## TTL, Uncharacterized protein, Gallus gallus

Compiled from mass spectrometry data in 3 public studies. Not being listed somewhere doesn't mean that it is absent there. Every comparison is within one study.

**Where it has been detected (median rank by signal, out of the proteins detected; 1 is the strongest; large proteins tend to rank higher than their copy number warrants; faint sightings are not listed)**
brain — #2000 of 6300 (1 study)
midbrain — #3600 of 5800 (1 study)
chondrogenic micromass culture — #3700 of 5900 (1 study)